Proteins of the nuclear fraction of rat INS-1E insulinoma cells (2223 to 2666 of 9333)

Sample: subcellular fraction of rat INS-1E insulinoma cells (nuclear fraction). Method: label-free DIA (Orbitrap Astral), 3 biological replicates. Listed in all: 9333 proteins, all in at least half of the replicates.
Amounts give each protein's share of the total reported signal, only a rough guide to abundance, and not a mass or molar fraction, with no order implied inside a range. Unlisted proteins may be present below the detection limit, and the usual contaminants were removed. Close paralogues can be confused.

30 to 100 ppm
Alpha-1B-glycoprotein (A1bg); Uncharacterized protein (AABR07009105.1); Lysosomal acid phosphatase (Acp2); Adenosine deaminase, RNA-specific, B1 (Adarb1); Actin filament-associated protein 1 (Afap1); Adenosylhomocysteinase-like 1 (Ahcyl1); Adenosylhomocysteinase-like 2 (Ahcyl2); AP-3 complex subunit delta-1 (Ap3d1); Rho GTPase activating protein 1 (Arhgap1); Rho GTPase activating protein 32 (Arhgap32); ADP-ribosylation factor like GTPase 8A (Arl8a); Plasma membrane calcium-transporting ATPase 4 (Atp2b4); ATP synthase subunit ATP5MPL, mitochondrial (Atp5mpl); Beta-1,4-galactosyltransferase (B4galt5); BAG family molecular chaperone regulator 3 (Bag3); Bromodomain adjacent to zinc finger domain, 2B (Baz2b); Bcl-2-like protein 1 (Bcl2l1); Lys-63-specific deubiquitinase BRCC36 (Brcc3); Bromodomain containing 4 (Brd4); BRMS1 like transcriptional repressor (Brms1l); RGD1306746 protein (C4h2orf42); Similar to human chromosome 1 open reading frame 174 (C5h1orf174); Calumenin (Calu); PAT complex subunit CCDC47 (Ccdc47); Coiled-coil domain containing 50 (Ccdc50); Cyclin-T1 (Ccnt1); Cyclin Y (Ccny).
Cell division control protein 42 homolog (Cdc42); Chromodomain helicase DNA binding protein 9 (Chd9); CLPTM1 regulator of GABA type A receptor forward trafficking (Clptm1); CCR4-NOT transcription complex subunit 11 (Cnot11); CCR4-NOT transcription complex, subunit 2 (Cnot2); poly(A)-specific ribonuclease (Cnot7); Cytochrome c oxidase assembly factor 3 (Coa3); 4-hydroxybenzoate polyprenyltransferase, mitochondrial (Coq2); Casein kinase I isoform gamma-3 (Csnk1g3); Cytochrome b5 (Cyb5a); Cytochrome b-245 chaperone 1 (Cybc1); Cytochrome c, testis-specific (Cyct); DDRGK domain-containing protein 1 (Ddrgk1); DENN domain-containing protein 11 (Dennd11); Probable ATP-dependent RNA helicase DHX40 (Dhx40); DNA methyltransferase 1-associated protein 1 (Dmap1); Dematin actin binding protein (Dmtn); Dipeptidyl peptidase 2 (Dpp7); Dihydropyrimidinase-related protein 3 (Dpysl3); Developmentally-regulated GTP-binding protein 2 (Drg2); Dynein light chain roadblock-type 1 (Dynlrb1); RING-type E3 ubiquitin transferase (Dzip3); Euchromatic histone lysine methyltransferase 1 (Ehmt1); Interferon-induced, double-stranded RNA-activated protein kinase (Eif2ak2); ELAV-like protein 4 (Elavl4); Endoplasmic reticulum membrane protein complex subunit 7 (Emc7); Ectonucleotide pyrophosphatase/phosphodiesterase family member 5 (Enpp5).
Zinc finger protein 668 (ENSRNOG00000065597); EPM2A interacting protein 1 (Epm2aip1); Elongin BC and polycomb repressive complex 2 associated protein (Epop); Epidermal growth factor receptor kinase substrate 8 (Eps8); Aminopeptidase (Erap1); Endoplasmic reticulum metallopeptidase 1 (Ermp1); Eukaryotic peptide chain release factor subunit 1 (Etf1); Exosome complex component CSL4 (Exosc1); Ribosomal RNA-processing protein 40 (Exosc3); Ribosomal RNA-processing protein 43 (Exosc8); Failed axon connections homolog (Faxc); Ferrochelatase (Fech); Peptidyl-prolyl cis-trans isomerase FKBP8 (Fkbp8); Fibrinogen silencer-binding protein (Fsbp); Follistatin-like 5 (Fstl5); Tissue alpha-L-fucosidase (Fuca1); FUN14 domain-containing protein 2 (Fundc2); Glutamine amidotransferase class 1 domain containing 3A (Gatd3a); GC-rich sequence DNA-binding factor 2 (Gcfc2); Elongation factor G, mitochondrial (Gfm1); Guanine nucleotide-binding protein subunit alpha (Gna11); Golgin A7 family, member B (Golga7b); RAB6-interacting golgin (Gorab); G patch domain containing 1 (Gpatch1); GrpE protein homolog 1, mitochondrial (Grpel1); Glycogen synthase kinase-3 beta (Gsk3b); MCTS family member 2 (Hm13).
High-mobility group nucleosome binding domain 1 (Hmgn1); Peroxisomal multifunctional enzyme type 2 (Hsd17b4); Heat shock 70 kDa protein 12A (Hspa12a); Isocitrate dehydrogenase [NAD] subunit beta, mitochondrial (Idh3B); Isocitrate dehydrogenase (Idh3g); Inner centromere protein (Incenp); Integrator complex subunit 6 like (Ints6l); Pre-mRNA-splicing factor ISY1 homolog (Isy1); E3 ubiquitin-protein ligase (Itch); Jade family PHD finger 3 (Jade3); Tyrosine-protein kinase (Jak1); Protein Jumonji (Jarid2); Probable JmjC domain-containing histone demethylation protein 2C (Jmjd1c); KAT8 regulatory NSL complex subunit 1 (Kansl1); Kelch repeat and BTB domain containing 7 (Kbtbd7); Lysine-specific demethylase 5B (Kdm5b); KIAA1549 homolog (Kiaa1549); Kinesin-like protein (Kif18a); Kinesin family member 23 (Kif23); DNA/RNA-binding protein KIN17 (Kin); [histone H3]-lysine(4) N-methyltransferase (Kmt2c); Keratin, type II cytoskeletal 7 (Krt7); Lysophospholipid acyltransferase 5 (Lpcat3); Alpha-2-macroglobulin receptor-associated protein (Lrpap1); Leucine-rich repeat and WD repeat-containing protein 1 (Lrwd1); LSM family member 14B (Lsm14b); MAD2L1 binding protein (Mad2l1bp).
Microtubule-associated protein (Map2); Microtubule-associated protein RP/EB family member 1 (Mapre1); Meiosis regulator and mRNA stability factor 1 (Marf1); non-specific serine/threonine protein kinase (Mast4); Methylcrotonoyl-CoA carboxylase beta chain, mitochondrial (Mccc2); MTOR-associated protein MEAK7 (Meak7); Mediator of RNA polymerase II transcription subunit 19 (Med19); Mediator of RNA polymerase II transcription subunit 24 (Med24); RNA methyltransferase (Mepce); Lactadherin (Mfge8); Alpha-1,6-mannosylglycoprotein 6-beta-N-acetylglucosaminyltransferase A (Mgat5); Multiple inositol polyphosphate phosphatase 1 (Minpp1); MLLT1, super elongation complex subunit (Mllt1); MLLT6, PHD finger containing (Mllt6); Mitochondrial pyruvate carrier 2 (Mpc2); Large ribosomal subunit protein uL15m (Mrpl15); Large ribosomal subunit protein mL45 (Mrpl45); DNA mismatch repair protein (Msh6); MSL complex subunit 3 (Msl3); Myosin light polypeptide 6 (Myl6); Myosin XVIIIa (Myo18a); Nucleosome assembly protein 1-like 4 (Nap1l4); Gamma-soluble NSF attachment protein (Napg); Neuron navigator 1 (Nav1); Condensin-2 complex subunit D3 (Ncapd3); Neutral cholesterol ester hydrolase 1 (Nceh1); NEDD1 gamma-tubulin ring complex targeting factor (Nedd1).
60S ribosome subunit biogenesis protein NIP7 homolog (Nip7); GTPase NRas (Nras); Numb-like protein (Numbl); OCIA domain-containing protein 1 (Ociad1); Ofd1 centriole and centriolar satellite protein (Ofd1); Dynamin-like GTPase OPA1, mitochondrial (Opa1); Polyadenylate-binding protein-interacting protein 1 (Paip1); Presenilin-associated rhomboid-like protein, mitochondrial (Parl); Protein piccolo (Pclo); cGMP-inhibited 3',5'-cyclic phosphodiesterase 3B (Pde3b); Platelet-derived growth factor receptor-like protein (Pdgfrl); [Pyruvate dehydrogenase [acetyl-transferring]]-phosphatase 2, mitochondrial (Pdp2); Pancreas/duodenum homeobox protein 1 (Pdx1); Phosphatidylinositol glycan anchor biosynthesis, class O (Pigo); Phosphatidylinositol 5-phosphate 4-kinase type-2 gamma (Pip4k2c); Type 1 phosphatidylinositol 4,5-bisphosphate 4-phosphatase (Pip4p1); Pleckstrin homology domain containing A5 (Plekha5); Pleckstrin homology and RhoGEF domain containing G3 (Plekhg3); Peptidyl-prolyl cis-trans isomerase-like 3 (Ppil3); Protein phosphatase 1 regulatory subunit (Ppp1r12b); Protein phosphatase 3 catalytic subunit alpha (Ppp3ca); 5'-AMP-activated protein kinase catalytic subunit alpha-1 (Prkaa1); Prospero homeobox 1 (Prox1); Prosaposin (Psap); Proteasome subunit alpha type-1 (Psma1); 26S proteasome regulatory subunit 6A (Psmc3); 26S proteasome non-ATPase regulatory subunit 3 (Psmd3).
Small ribosomal subunit protein mS39 (Ptcd3); Tyrosine-protein phosphatase non-receptor type 1 (Ptpn1); Pumilio RNA-binding family member 2 (Pum2); Rab11 family-interacting protein 2 (Rab11fip2); Rac GTPase-activating protein 1 (Racgap1); RAN binding protein 10 (Ranbp10); RNA binding motif protein 19 (Rbm19); RNA binding motif protein 26 (Rbm26); Replication factor C subunit 5 (Rfc5); Rho-related GTP-binding protein RhoB (Rhob); Large ribosomal subunit protein eL8 (Rpl7a); rRNA biogenesis protein RRP36 (Rrp36); Class I histocompatibility antigen, Non-RT1.A alpha-1 chain (RT1-Aw2); Sin3A associated protein 130 (Sap130); DNA-binding protein SATB (Satb1); Secretory carrier-associated membrane protein 1 (Scamp1); SEC63 homolog, protein translocation regulator (Sec63); Selenoprotein F (Selenof); [histone H3]-lysine(36) N-trimethyltransferase (Setd2); Scm-like with four mbt domains 2 (Sfmbt2); SH3 domain-containing kinase-binding protein 1 (Sh3kbp1); Sirtuin 3 (Sirt3); Solute carrier family 12 member 7 (Slc12a7); Mcart1l protein (Slc25a53); Arachidonate--CoA ligase (Slc27a4); Solute carrier family 29 member 4 (Slc29a4); Solute carrier family 35 member B1 (Slc35b1).
Solute carrier family 39 member 10 (Slc39a10); Sodium/calcium exchanger 1 (Slc8a1); Pre-mRNA-splicing factor SLU7 (Slu7); Mothers against decapentaplegic homolog 5 (Smad5); Structural maintenance of chromosomes protein (Smc1b); NHP2-like protein 1 (Snu13l1); O-acyltransferase (Soat1); Spindlin-1-like (Spin1); Serum response factor-binding protein 1 (Srfbp1); Signal recognition particle receptor subunit alpha (Srpra); Hsc70-interacting protein (St13); Suppressor of tumorigenicity 14 protein homolog (St14); ST8 alpha-N-acetyl-neuraminide alpha-2,8-sialyltransferase 3 (St8sia3); StAR-related lipid transfer protein 3 (Stard3); dolichyl-diphosphooligosaccharide--protein glycotransferase (Stt3b); Syntaxin-8 (Stx8); Succinate--CoA ligase (Suclg2); SDS3 homolog, SIN3A corepressor complex component (Suds3); Small ubiquitin-related modifier 3 (Sumo3); SPT4 homolog, DSIF elongation factor subunit (Supt4h1); Synapsin-1 (Syn1); Tax1-binding protein 1 homolog (Tax1bp1); Transducin beta-like protein 2 (Tbl2); Transducin beta-like protein 3 (Tbl3); Treacle ribosome biogenesis factor 1 (Tcof1); Tudor and KH domain containing (Tdrkh); Telomeric repeat-binding factor 2-interacting protein 1 (Terf2ip).
THO complex subunit 1 (Thoc1); Transmembrane and coiled-coil domain family 3 (Tmcc3); Transmembrane protein 130 (Tmem130); Trinucleotide repeat-containing gene 18 protein (Tnrc18); TPX2, microtubule nucleation factor (Tpx2); TNF receptor-associated factor (Traf3); Tripartite motif-containing 37 (Trim37); tRNA methyltransferase 10 homolog C (Trmt10c); Transformation/transcription domain-associated protein (Trrap); Gamma-tubulin complex component (Tubgcp2); Ubiquinol-cytochrome-c reductase complex assembly factor 2 (Uqcc2); Ubiquitin carboxyl-terminal hydrolase 16 (Usp16); ubiquitinyl hydrolase 1 (Usp34); Ubiquitin carboxyl-terminal hydrolase 42 (Usp42); Vacuolar protein sorting-associated protein 29 (Vps29); Vacuolar protein sorting-associated protein 45 (Vps45); non-specific serine/threonine protein kinase (Vrk2); Serine/threonine-protein kinase VRK3 (Vrk3); von Willebrand factor A domain-containing protein 8 (Vwa8); WD repeat domain 47 (Wdr47); XPC complex subunit, DNA damage recognition and repair factor (Xpc); Y-box-binding protein 3 (Ybx3); YEATS domain-containing protein 2 (Yeats2); Zinc finger, BED-type containing 6 (Zbed6); Zinc finger and BTB domain containing 1 (Zbtb1); Transcriptional regulator Kaiso (Zbtb33); Zinc finger protein 169 (Zfp169).
Zinc finger protein 212 (Zfp212); Zinc finger protein 41 (Zfp41); Zinc finger protein 654 (Zfp654); Zinc finger protein-like 1 (Zfpl1); Zinc finger protein with KRAB and SCAN domains 1 (Zkscan1); Zinc finger protein 574 (Znf574); Zinc finger and SCAN domain containing 26 (Zscan26).

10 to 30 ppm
Essential MCU regulator, mitochondrial (A0ABK0LWS0); Golgi resident protein GCP60 (Acbd3); Protein argonaute-3 (Ago3); Dol-P-Glc:Glc(2)Man(9)GlcNAc(2)-PP-Dol alpha-1,2-glucosyltransferase (Alg10b); Ankyrin repeat domain 29 (Ankrd29); Acidic leucine-rich nuclear phosphoprotein 32 family member E (Anp32e); Adaptor related protein complex 3 subunit mu 1 (Ap3m1); Amyloid beta precursor like protein 2 (Aplp2); ADP-ribosylation factor like GTPase 10 (Arl10); Activating signal cointegrator 1 complex subunit 3 (Ascc3); Phospholipid-transporting ATPase (Atp11a); ATPase inhibitor, mitochondrial (Atp5if1); B9 domain-containing protein 2 (B9d2); Bromo adjacent homology domain containing 1 (Bahd1); Brain abundant, membrane attached signal protein 1 (Basp1); BCL6 co-repressor (Bcor); Bridge-like lipid transfer protein family member 1 (Bltp1); Integrator complex assembly factor BRAT1 (Brat1); Bromodomain and WD repeat domain containing 3 (Brwd3); Protein BUD31 homolog (Bud31); C2CD2-like (C2cd2l); Voltage-dependent L-type calcium channel subunit beta-3 (Cacnb3); CDK2-associated and cullin domain-containing protein 1 (Cacul1); Chromobox 6 (Cbx6); Coiled-coil domain containing 120 (Ccdc120); Coiled-coil domain-containing protein 174 (Ccdc174); CD151 antigen (Cd151); Cyclin-dependent kinase 9 (Cdk9); CDKN2A-interacting protein (Cdkn2aip); Centrosomal protein of 120 kDa (Cep120).
Chromodomain-helicase-DNA-binding protein 7 (Chd7); Metal transporter CNNM4 (Cnnm4); Centrobin, centriole duplication and spindle assembly protein (Cntrob); COP1, E3 ubiquitin ligase (Cop1); Coatomer subunit epsilon (Cope); Cytoplasmic polyadenylation element binding protein 2 (Cpeb2); Casein kinase II subunit alpha (Csnk2a2); Cystatin E/M (Cst6); Cleavage stimulation factor subunit 2 (Cstf2); Alpha-catulin (Ctnnal1); Cullin 2 (Cul2); Cytohesin-1 (Cyth1); DDB1- and CUL4-associated factor 13 (Dcaf13); ATP-dependent RNA helicase (Ddx55); DExH-box helicase 34 (Dhx34); Probable ATP-dependent RNA helicase DHX35 (Dhx35); Death-inducer obliterator 1 (Dido1); Disco-interacting protein 2 homolog C (Dip2c); Dixin (Dixdc1); Dihydrolipoyllysine-residue acetyltransferase component of pyruvate dehydrogenase complex, mitochondrial (Dlat); Auxilin (Dnajc6); Eukaryotic translation initiation factor 5 (Eif5); ER membrane protein complex subunit 2 (Emc2); ER membrane protein complex subunit 8 (Emc8); Endonuclease (Endog); Beta-enolase (Eno3); Erlin-1 (Erlin1); [histone H3]-lysine(27) N-trimethyltransferase (Ezh1); FA core complex associated protein 100 (Faap100); Acyl-CoA (8-3)-desaturase (Fads1).
Protein FAM162A (Fam162a); FERM, ARHGEF and pleckstrin domain-containing protein 2 (Farp2); F-box protein 38 (Fbxo38); Fcf1 rRNA-processing protein (Fcf1); FCH and mu domain containing endocytic adaptor 1 (Fcho1); Flap endonuclease 1 (Fen1); FAD-dependent oxidoreductase domain-containing protein 1 (Foxred1); ATPase Get3 (Get3); G kinase-anchoring protein 1 (Gkap1); Guanine nucleotide-binding protein subunit alpha-13 (Gna13); Gasdermin A (Gsdma); General transcription factor 3C subunit 6 (Gtf3c6); Helicase-like transcription factor (Hltf); High mobility group protein 20A (Hmg20a); High mobility group protein B1 (Hmgb1); High mobility group nucleosome-binding domain-containing protein 5 (Hmgn5); Hippocalcin-like protein 1 (Hpcal1); Immunoglobulin superfamily member 8 (Igsf8); Inhibitor of growth protein (Ing5); IQ motif containing GTPase activating protein 1 (Iqgap1); Insulin gene enhancer protein ISL-1 (Isl1); Protein jagunal homolog 1 (Jagn1); BTB/POZ domain-containing adapter for CUL3-mediated RhoA degradation protein 3 (Kctd10); Lysine-specific demethylase 2B (Kdm2b); Lysine-specific demethylase 6B (Kdm6b); Histone-lysine N-methyltransferase 2B (Kmt2b); Ragulator complex protein LAMTOR4 (Lamtor4); Ligand dependent nuclear receptor corepressor (Lcor); Low-density lipoprotein receptor (Ldlr); Leucine zipper protein 1 (Luzp1).
MAGE family member B10 (Mageb10); Alpha-mannosidase (Man2b1); Mediator of RNA polymerase II transcription subunit 14 (Med14); Mediator of RNA polymerase II transcription subunit 16 (Med16); Menin (Men1); LRP chaperone MESD (Mesd); E3 ubiquitin-protein ligase MIB1 (Mib1); MORC family CW-type zinc finger 4 (Morc4); Double-strand break repair protein (Mre11); Large ribosomal subunit protein bL21m (Mrpl21); Large ribosomal subunit protein uL22m (Mrpl22); Large ribosomal subunit protein uL24m (Mrpl24); Large ribosomal subunit protein mL38 (Mrpl38); Large ribosomal subunit protein mL39 (Mrpl39); Large ribosomal subunit protein mL46 (Mrpl46); Mitochondrial ribosomal protein S22 (Mrps22); Methylsterol monooxygenase 1 (Msmo1); Myc binding protein (Mycbp); Myosin light chain 6B like 1 (Myl6bl1); NGFI-A-binding protein 1 (Nab1); Negative elongation factor E (Nelfe); Cysteine desulfurase (Nfs1); 60S ribosomal export protein NMD3 (Nmd3); Nucleolar protein 11 (Nol11); Nitric oxide synthase-interacting protein (Nosip); Nuclear respiratory factor 1 (Nrf1); Neurexin-1 (Nrxn1); 5'-nucleotidase domain containing 3 (Nt5dc3); Protein numb homolog (Numb); Noelin (Olfm1).
Partitioning defective 3 homolog (Pard3); Phosphoenolpyruvate carboxykinase (Pck2); GPI inositol-deacylase (Pgap1); Membrane-associated progesterone receptor component 2 (Pgrmc2); PHD finger protein 1 (Phf1); PHD finger protein 19 (Phf19); Serine/threonine-protein kinase PLK (Plk1); Procollagen-lysine,2-oxoglutarate 5-dioxygenase 1 (Plod1); Mitochondrial-processing peptidase subunit alpha (Pmpca); Protein O-linked-mannose beta-1,4-N-acetylglucosaminyltransferase 2 (Pomgnt2); peptidylprolyl isomerase (Ppie); Peptidylprolyl isomerase like 2 (Ppil2); Protein phosphatase 1, regulatory subunit 13B (Ppp1r13b); PRELI domain containing 1 (Prelid1); Protein kinase AMP-activated non-catalytic subunit gamma 2 (Prkag2); Pre-mRNA-splicing factor 18 (Prpf18); Phosphoribosyl pyrophosphate synthase-associated protein 2 (Prpsap2); Proline-rich coiled-coil 2A (Prrc2a); 26S proteasome regulatory subunit 4 (Psmc1); 26S proteasome non-ATPase regulatory subunit 11 (Psmd11); 26S proteasome non-ATPase regulatory subunit 12 (Psmd12); Protein tyrosine phosphatase type IVA 2 (Ptp4a2); Pumilio homolog 1 (Pum1); Peroxidasin (Pxdn); RAB22A, member RAS oncogene family (Rab22a); Ras-related protein Rab-8A (Rab8a); RNA-binding protein 45 (Rbm45); RIMS binding protein 2 (Rimbp2); Replication protein A subunit (Rpa1); Ras-related protein R-Ras (Rras).
Probable ribosome biogenesis protein RLP24 (Rsl24d1); High affinity cationic amino acid transporter 1 (Slc7a1); Structural maintenance of chromosomes protein (Smc2); Signal peptidase complex subunit 3 (Spcs3); Spindle and centriole-associated protein 1 (Spice1); Speckle type BTB/POZ protein (Spop); STAM binding protein-like 1 (Stambpl1); E3 ubiquitin-protein ligase CHIP (Stub1); Syntaxin-2 (Stx2); Succinate--CoA ligase (Sucla2); Sulfite oxidase, mitochondrial (Suox); phosphoinositide 5-phosphatase (Synj1); Transgelin-3 (Tagln3); TATA box binding protein (Tbp); Teneurin-3 (Tenm3); Trafficking from ER to golgi regulator (Tfg); Translation machinery-associated protein 16 (Tma16); Trinucleotide repeat containing adaptor 6A (Tnrc6a); Trinucleotide repeat containing adaptor 6B (Tnrc6b); DNA topoisomerase 2 (Top2a); TOX high mobility group box family member 4 (Tox4); Trafficking protein particle complex subunit 2-like protein (Trappc2l); Trafficking protein particle complex subunit 3 (Trappc3); Trafficking protein particle complex subunit (Trappc4); Ubiquilin-4 (Ubqln4); Ubiquitin carboxyl-terminal hydrolase isozyme L1 (Uchl1); Unc-13 homolog B (Unc13b); Netrin receptor UNC5C (Unc5c); Ubiquitin carboxyl-terminal hydrolase 10 (Usp10); U3 small nucleolar RNA-associated protein 18 homolog (Utp18).
UDP-glucuronic acid decarboxylase 1 (Uxs1); Vacuolar protein sorting-associated protein 11 homolog (Vps11); WD repeat and FYVE domain-containing protein 1 (Wdfy1); WD repeat-containing protein 48 (Wdr48); 3'-5' RNA helicase YTHDC2 (Ythdc2); Zinc finger CCCH type containing 3 (Zc3h3); Zinc finger CCHC-type and RNA-binding motif-containing protein 1 (Zcrb1); Zinc finger homeobox 3 (Zfhx3); Zinc finger protein 266 (Zfp266); Zinc finger protein 275 (Zfp275); Zinc finger protein 446 (Zfp446); Zinc finger protein 605 (Zfp605); Zinc finger protein X-linked (Zfx); Zinc finger protein 865 (Znf865).